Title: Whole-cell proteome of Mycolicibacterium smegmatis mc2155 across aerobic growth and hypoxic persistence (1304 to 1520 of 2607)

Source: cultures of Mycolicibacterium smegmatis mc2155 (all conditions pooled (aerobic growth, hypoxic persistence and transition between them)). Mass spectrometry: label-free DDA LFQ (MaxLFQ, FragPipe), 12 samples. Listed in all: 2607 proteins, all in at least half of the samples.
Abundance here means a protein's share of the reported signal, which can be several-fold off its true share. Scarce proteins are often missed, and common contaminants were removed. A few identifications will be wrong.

MSMEG_0934 (Histidine kinase) [A0QQZ9]: 110 ppm; hisF (Imidazole glycerol phosphate synthase subunit HisF) [A0QX87]: 110 ppm; dapE (Succinyl-diaminopimelate desuccinylase) [A0R2G4]: 110 ppm; orn (Oligoribonuclease) [A0R1E6]: 110 ppm; MSMEG_2753 (DUF3099 domain-containing protein) [A0QVZ6]: 110 ppm; MSMEG_5061 (Bacterial extracellular solute-binding protein) [A0R2C3]: 110 ppm; MSMEG_5117 (Proline dehydrogenase) [A0R2H7]: 110 ppm; MSMEG_4658 (Sugar ABC transporter substrate-binding protein) [A0R183]: 110 ppm; MSMEG_0212 (Lyase) [A0QNY9]: 110 ppm; MSMEG_1611 (Transcriptional regulator, TetR family protein, putative) [A0QSV1]: 110 ppm; MSMEG_2359 (Methionine synthase, vitamin-B12 independent) [A0QUW4]: 110 ppm; MSMEG_3246 (Response regulator) [A0QXB9]: 110 ppm; hemG (Coproporphyrinogen III oxidase) [A0QW24]: 110 ppm; aldR (HTH-type transcriptional regulator AldR) [A0QVQ9]: 110 ppm; MSMEG_6201 (Peptidoglycan glycosyltransferase) [A0R5I3]: 110 ppm; MSMEG_0231 (Thiamine_BP domain-containing protein) [A0QP08]: 110 ppm; MSMEG_3872 (Precorrin-8X methylmutase) [A0QZ25]: 110 ppm; MSMEG_1739 (Enoyl-CoA hydratase/isomerase family protein) [A0QT74]: 110 ppm; mnmA (tRNA-specific 2-thiouridylase MnmA) [A0QUW3]: 110 ppm; MSMEG_0100 (Phosphotyrosine protein phosphatase ptpb) [A0QNM9]: 110 ppm.
aac (Aminoglycoside 2'-N-acetyltransferase) [P94968]: 110 ppm; xth (Exodeoxyribonuclease III) [A0QSZ5]: 110 ppm; MSMEG_4975 (Flavin-nucleotide-binding protein) [A0R238]: 110 ppm; MSMEG_4142 (Transcriptional repressor, TetR family protein, putative) [A0QZT4]: 110 ppm; truA (tRNA pseudouridine synthase A) [A0QSM0]: 110 ppm; MSMEG_5375 (GntR-family protein transcriptional regulator) [A0R380]: 110 ppm; MSMEG_6173 (Morphological differentiation-associated protein) [A0R5F5]: 110 ppm; MSMEG_3259 (Acyl-CoA dehydrogenase) [A0QXD2]: 110 ppm; MSMEG_0642 (Hypothetical ABC transporter permease protein YliD) [A0QQ64]: 110 ppm; MSMEG_5065 (Mg/Co/Ni transporter MgtE) [A0R2C7]: 110 ppm; MSMEG_5287 (Dehydrogenase) [A0R2Z4]: 110 ppm; MSMEG_1001 (Acetyltransferase, gnat family protein, putative) [A0QR65]: 110 ppm; MSMEG_6036 (Biphenyl-2,3-diol 1,2-dioxygenase) [A0R522]: 110 ppm; MSMEG_4296 (Protease) [A0R085]: 110 ppm; MSMEG_3624 (Urease accessory protein uref) [A0QYD9]: 110 ppm; cobB (Hydrogenobyrinate a,c-diamide synthase) [A0QVL6]: 110 ppm; MSMEG_0238 (O-acetylhomoserine/O-acetylserine sulfhydrylase) [A0QP15]: 110 ppm; MSMEG_2176 (Aminoacyl-tRNA hydrolase) [A0QUE1]: 110 ppm; MSMEG_2196 (Sensory box/response regulator) [A0QUG3]: 110 ppm; MSMEG_0764 (Na+/H+ antiporter) [A0QQI2]: 110 ppm.
soj (SpoOJ regulator protein) [A0QYQ4]: 110 ppm; MSMEG_4284 (TIGR01777 family protein) [A0R073]: 110 ppm; aftC (Alpha-(1->3)-arabinofuranosyltransferase) [A0QW28]: 110 ppm; MSMEG_2353 (Secreted protein) [A0QUV8]: 110 ppm; MSMEG_0235 (Probable conserved membrane protein) [A0QP12]: 110 ppm; thiS (Thiamine biosynthesis protein ThiS) [A0QQK9]: 110 ppm; recA (Protein RecA) [Q59560]: 110 ppm; MSMEG_5838 (TetR-family protein transcriptional regulator) [A0R4H7]: 110 ppm; MSMEG_5690 (Polyketide cyclase) [A0R435]: 110 ppm; MSMEG_0309 (Aldehyde dehydrogenase family protein) [A0QP86]: 110 ppm; trpS (Tryptophan--tRNA ligase) [A0QSZ6]: 110 ppm; pth (Peptidyl-tRNA hydrolase) [A0R3D3]: 110 ppm; MSMEG_0553 (Probable sugar ABC transporter, substrate-binding protein, putative) [A0QPX6]: 110 ppm; MSMEG_3034 (Metallopeptidase, M24 family protein) [A0QWR3]: 110 ppm; MSMEG_4651 (AP endonuclease, family protein 2) [A0R176]: 110 ppm; MSMEG_2259 (Carbon starvation protein A) [A0QUM3]: 110 ppm; MSMEG_6109 (LpqG protein) [A0R592]: 110 ppm; MSMEG_1938 (TIGR02569 family protein) [A0QTR6]: 110 ppm; MSMEG_1268 (Nudix hydrolase) [A0QRX0]: 110 ppm; MSMEG_4214 (Glutamine amidotransferase) [A0R003]: 110 ppm.
MSMEG_1608 (Glycosyl transferase) [A0QSU9]: 110 ppm; hemD (Uroporphyrinogen-III synthase) [A0QR19]: 110 ppm; MSMEG_3958 (Bleomycin resistance protein) [A0QZA9]: 110 ppm; MSMEG_4330 (Short chain dehydrogenase) [A0R0B7]: 100 ppm; MSMEG_1387 (Putative acyl-CoA dehydrogenase) [A0QS85]: 100 ppm; MSMEG_0939 (Ppx/GppA phosphatase family protein) [A0QR04]: 100 ppm; MSMEG_0782 (Aminotransferase class-III) [A0QQJ9]: 100 ppm; MSMEG_6366 (O-antigen export system, ATP-binding protein) [A0R5Z1]: 100 ppm; rpsR2 (Small ribosomal subunit protein bS18B) [A0R7F7]: 100 ppm; MSMEG_3079 (Nucleotide-binding protein MSMEG_3079/MSMEI_3001) [A0QWV7]: 100 ppm; hrcA (Heat-inducible transcription repressor HrcA) [A0R0T9]: 100 ppm; MSMEG_2451 (HAD-superfamily protein hydrolase, subfamily protein IIA) [A0QV53]: 100 ppm; MSMEG_3442 (Cyclohexadienyl dehydratase) [A0QXV8]: 100 ppm; MSMEG_4361 (DUF1918 domain-containing protein) [A0R0E7]: 100 ppm; MSMEG_1927 (Cobyrinic Acid a,c-diamide synthase) [A0QTQ5]: 100 ppm; MSMEG_5896 (Virulence factor Mce family protein) [A0R4N4]: 100 ppm; MSMEG_3609 (Hydride transferase 1) [A0QYC5]: 100 ppm; MSMEG_3021 (AAA ATPase, central region) [A0QWQ1]: 100 ppm; MSMEG_0599 (Acyl-CoA synthase) [A0QQ22]: 100 ppm; hypB (Hydrogenase accessory protein HypB) [A0QUN5]: 100 ppm.
MSMEG_1763 (Leucine-responsive regulatory protein) [A0QT97]: 100 ppm; cobM (Precorrin-4 C11-methyltransferase) [A0QZ30]: 100 ppm; MSMEG_2511 (Siderophore utilization protein) [A0QVB1]: 100 ppm; MSMEG_0362 (Amidohydrolase 2) [A0QPD7]: 100 ppm; MSMEG_4717 (Carboxyl transferase domain protein) [A0R1D9]: 100 ppm; menD (2-succinyl-5-enolpyruvyl-6-hydroxy-3-cyclohexene-1-carboxylate synthase) [A0QRG5]: 100 ppm; MSMEG_3142 (HTH-type transcriptional repressor AcnR) [A0QX19]: 100 ppm; mshA (D-inositol 3-phosphate glycosyltransferase) [A0QQZ8]: 100 ppm; MSMEG_0917 (DUF445 domain-containing protein) [A0QQY2]: 100 ppm; MSMEG_4043 (Amidohydrolase 2) [A0QZJ1]: 100 ppm; MSMEG_6929 (Integral membrane protein MviN, putative) [A0R7I5]: 100 ppm; MSMEG_6303 (Carboxylic ester hydrolase) [A0R5T4]: 100 ppm; MSMEG_2698 (LEH domain-containing protein) [A0QVU5]: 100 ppm; MSMEG_3768 (Macrolide-transport ATP-binding protein abc transporter) [A0QYS4]: 100 ppm; MSMEG_2651 (Alkanesulfonate monooxygenase family protein) [A0QVQ0]: 99 ppm; MSMEG_5250 (CalR9 protein) [A0R2V8]: 99 ppm; MSMEG_4827 (Aminoglycoside phosphotransferase) [A0R1P5]: 99 ppm; MSMEG_0691 (Putative transcriptional regulatory protein) [A0QQB1]: 99 ppm; MSMEG_3170 (Conserved domain protein) [A0QX47]: 99 ppm; thiC (Phosphomethylpyrimidine synthase) [A0QQP2]: 99 ppm.
MSMEG_5494 (Acyl-CoA dehydrogenase fadE12) [A0R3J4]: 99 ppm; MSMEG_2539 (Thiopurine S-methyltransferase (Tpmt) superfamily protein) [A0QVD8]: 99 ppm; MSMEG_5424 (Transcriptional regulator, TetR family protein) [A0R3C6]: 99 ppm; MSMEG_0942 (Thioesterase family protein) [A0QR07]: 98 ppm; MSMEG_2116 (PTS system, glucose-specific IIBC component) [A0QU86]: 98 ppm; MSMEG_3017 (Alpha-E domain-containing protein) [A0QWP7]: 98 ppm; MSMEG_6687 (Aldehyde dehydrogenase (NAD(+))) [A0R6V7]: 98 ppm; MSMEG_3605 (Sorbitol dehydrogenase) [A0QYC0]: 98 ppm; MSMEG_4583 (ATPase associated with various cellular activities) [A0R114]: 98 ppm; MSMEG_1238 (Type III restriction enzyme, res subunit) [A0QRU1]: 97 ppm; MSMEG_3602 (Ribose transport ATP-binding protein RbsA) [A0QYB7]: 97 ppm; MSMEG_6129 (HATPase_c domain-containing protein) [A0R5B1]: 97 ppm; MSMEG_3004 (Deazaflavin-dependent nitroreductase) [A0QWN4]: 97 ppm; MSMEG_6312 (Cytochrome P450 107B1) [A0R5U2]: 97 ppm; priA (Phosphoribosyl isomerase A) [A0QX85]: 97 ppm; aftD (Alpha-(1->3)-arabinofuranosyltransferase) [A0QPD4]: 97 ppm; MSMEG_0940 (Transmembrane protein) [A0QR05]: 97 ppm; MSMEG_0552 (Peroxiredoxin) [A0QPX5]: 97 ppm; MSMEG_1958 (Endopeptidase La) [A0QTT6]: 97 ppm; MSMEG_4779 (Probable regulatory protein) [A0R1J8]: 96 ppm.
rsmH (Ribosomal RNA small subunit methyltransferase H) [A0R024]: 96 ppm; MSMEG_3879 (Short chain dehydrogenase) [A0QZ32]: 96 ppm; MSMEG_3575 (Cytidine/deoxycytidylate deaminase, zinc-binding region) [A0QY90]: 96 ppm; MSMEG_0095 (Putative S-adenosyl-L-methionine-dependent methyltransferase MSMEG_0095/MSMEI_0092) [A0QNM2]: 96 ppm; MSMEG_1494 (Transcriptional regulatory protein DegU) [A0QSI8]: 95 ppm; MSMEG_5862 (Short chain dehydrogenase) [A0R4K1]: 95 ppm; MSMEG_2536 (3-oxoacyl-[acyl-carrier-protein] reductase) [A0QVD5]: 95 ppm; rraA (Putative 4-hydroxy-4-methyl-2-oxoglutarate aldolase) [A0R664]: 95 ppm; MSMEG_0753 (DUF4878 domain-containing protein) [A0QQH1]: 95 ppm; MSMEG_2726 (Glutamate permease) [A0QVX2]: 95 ppm; MSMEG_6780 (Phenazine biosynthesis protein PhzF) [A0R750]: 95 ppm; MSMEG_2553 (Transcriptional regulator, TetR family protein) [A0QVF2]: 94 ppm; MSMEG_0536 (Intracellular protease, PfpI family protein) [A0QPV9]: 94 ppm; MSMEG_2666 (Multimeric flavodoxin WrbA) [A0QVR5]: 94 ppm; MSMEG_4663 (Protein IolB) [A0R188]: 94 ppm; MSMEG_0224 (O-methyltransferase MdmC) [A0QP01]: 94 ppm; MSMEG_4221 (Purine nucleoside phosphorylase) [A0R010]: 94 ppm; MSMEG_0129 (Cyclase/dehydrase family protein) [A0QNQ7]: 94 ppm; MSMEG_1998 (Hydrolase, alpha/beta fold family protein) [A0QTX4]: 94 ppm; cysM (Cysteine synthase B) [A0R1X2]: 94 ppm.
murG (UDP-N-acetylglucosamine--N-acetylmuramyl-(pentapeptide) pyrophosphoryl-undecaprenol N-acetylglucosamine transferase) [A0R016]: 94 ppm; MSMEG_3457 (DoxD family protein/pyridine nucleotide-disulfide oxidoreductase) [A0QXX3]: 94 ppm; MSMEG_6138 (Aminopeptidase N) [A0R5C1]: 94 ppm; MSMEG_5544 (Oxidoreductase, short chain dehydrogenase/reductase family protein) [A0R3P3]: 94 ppm; MSMEG_6738 (Probable transcriptional regulator YdhC) [A0R708]: 94 ppm; MSMEG_1492 (Transcriptional regulator, MarR family protein) [A0QSI6]: 94 ppm; MSMEG_4379 (Isochorismatase hydrolase) [A0R0G6]: 93 ppm; MSMEG_6038 (Pigment production hydroxylase) [A0R524]: 93 ppm; ttfA (Trehalose monomycolate transport factor A) [A0QQF4]: 93 ppm; MSMEG_0941 (AP endonuclease, family protein 2) [A0QR06]: 93 ppm; MSMEG_3532 (Serine/threonine dehydratase family protein) [A0QY48]: 93 ppm; MSMEG_0542 (Antar domain protein) [A0QPW5]: 93 ppm; MSMEG_4647 (Carbohydrate kinase, PfkB, putative) [A0R172]: 93 ppm; MSMEG_2940 (Probable transcriptional regulatory protein MSMEG_2940/MSMEI_2866) [A0QWH1]: 92 ppm; cmk (Cytidylate kinase) [A0QYQ0]: 92 ppm; murF (UDP-N-acetylmuramoyl-tripeptide--D-alanyl-D-alanine ligase) [A0R020]: 92 ppm; MSMEG_3204 (Nitroreductase) [A0QX80]: 92 ppm; MSMEG_5907 (Acyl-CoA dehydrogenase) [A0R4P5]: 92 ppm; MSMEG_6198 (DNA-binding protein, putative) [A0R5I0]: 92 ppm; sun (Ribosomal RNA small subunit methyltransferase B) [A0QWU3]: 92 ppm.
atpB (ATP synthase subunit a) [A0R206]: 92 ppm; MSMEG_2402 (Dihydroxyacetone kinase) [A0QV04]: 92 ppm; MSMEG_3861 (Amidohydrolase 3) [A0QZ14]: 92 ppm; phoP (DNA-binding response regulator PhoP) [A0R4L1]: 92 ppm; cwsA (Cell wall synthesis protein CwsA) [A0QNF5]: 92 ppm; MSMEG_5030 (Nitroreductase) [A0R292]: 91 ppm; MSMEG_0215 (YhhW family protein) [A0QNZ2]: 91 ppm; MSMEG_5217 (ATP-binding protein) [A0R2S5]: 91 ppm; prfA (Peptide chain release factor 1) [A0R214]: 91 ppm; eltP (Erythritol/L-threitol-binding protein) [A0QXD9]: 91 ppm; MSMEG_5935 (ATP-dependent DNA helicase) [A0R4S3]: 91 ppm; MSMEG_2777 (Alpha/beta hydrolase fold) [A0QW20]: 91 ppm; MSMEG_0695 (Isoniazid inductible protein IniA) [A0QQB4]: 91 ppm; MSMEG_6575 (Beta-lactamase) [A0R6J9]: 91 ppm; MSMEG_6184 (Hydrolase, alpha/beta fold family protein) [A0R5G5]: 91 ppm; MSMEG_3459 (Transmembrane protein) [A0QXX5]: 91 ppm; MSMEG_1078 (Hydrolase) [A0QRD6]: 90 ppm; pcaB (3-carboxy-cis,cis-muconate cycloisomerase) [A0QVK2]: 90 ppm; MSMEG_0790 (Hydrolase, NUDIX family protein) [A0QQK6]: 90 ppm; acpS (Holo-[acyl-carrier-protein] synthase) [A0R1H6]: 90 ppm.
pheA (Prephenate dehydratase) [A0R643]: 90 ppm; gpsA (Glycerol-3-phosphate dehydrogenase) [A0QUZ5]: 90 ppm; saeB (Putative ESX-1 scaffolding and assembly protein SaeB) [A0QNH5]: 90 ppm; MSMEG_1650 (Methyltransferase type 11) [A0QSY9]: 90 ppm; MSMEG_0081 (DNA-binding protein) [A0QNK9]: 90 ppm; MSMEG_2763 (dUTPase) [A0QW06]: 90 ppm; MSMEG_2363 (Amino acid-binding ACT) [A0QUW8]: 90 ppm; MSMEG_5509 (Lactamase_B domain-containing protein) [A0R3K9]: 90 ppm; MSMEG_4702 (ABC-type transporter, permease components) [A0R1C5]: 89 ppm; MSMEG_4953 (Putative transcriptional regulator) [A0R217]: 89 ppm; dprE1 (Decaprenylphosphoryl-beta-D-ribose oxidase) [A0R607]: 89 ppm; MSMEG_5062 (Transmembrane protein) [A0R2C4]: 89 ppm; MSMEG_2826 (PIN_8 domain-containing protein) [A0QW62]: 89 ppm; MSMEG_2048 (Alcohol dehydrogenase) [A0QU20]: 89 ppm; MSMEG_6177 (Galactonate dehydratase) [A0R5F9]: 89 ppm; MSMEG_0370 (Nuclease) [A0QPE5]: 88 ppm; proC (Pyrroline-5-carboxylate reductase) [A0QR08]: 88 ppm; MSMEG_2687 (Carveol dehydrogenase) [A0QVT4]: 88 ppm; prfC (Peptide chain release factor 3) [A0QS18]: 88 ppm; MSMEG_3335 (Transcriptional regulator, IclR family protein, putative) [A0QXK4]: 88 ppm.
MSMEG_0480 (Transcriptional regulator, GntR family protein) [A0QPQ5]: 88 ppm; nagB (Glucosamine-6-phosphate deaminase) [A0QU88]: 88 ppm; nadC (Nicotinate-nucleotide diphosphorylase (carboxylating)) [A0QX77]: 88 ppm; uvrC (UvrABC system protein C) [A0QWV6]: 88 ppm; mutT1 (8-oxo-(d)GTP phosphatase) [A0QUZ2]: 88 ppm; MSMEG_6228 (DUF4239 domain-containing protein) [A0R5K9]: 88 ppm; MSMEG_6474 (Nucleoside-diphosphate-sugar epimerase) [A0R699]: 88 ppm; MSMEG_0890 (HD domain protein) [A0QQV5]: 87 ppm; MSMEG_4579 (Phosphoglycerate mutase family protein) [A0R110]: 87 ppm; MSMEG_3250 (ABC transporter, ATP-binding protein) [A0QXC3]: 87 ppm; MSMEG_6321 (Glycerol dehydratase large subunit) [A0R5V1]: 87 ppm; MSMEG_0548 (Chromosome replication initiation inhibitor protein) [A0QPX0]: 87 ppm; MSMEG_0633 (PAP2 superfamily protein) [A0QQ56]: 87 ppm; MSMEG_0845 (Multisubunit Na+/H+ antiporter) [A0QQR0]: 87 ppm; MSMEG_1074 (Polysaccharide deacetylase) [A0QRD1]: 87 ppm; bioD (ATP-dependent dethiobiotin synthetase BioD) [A0QX66]: 87 ppm; ureG (Urease accessory protein UreG) [A0QYD8]: 87 ppm.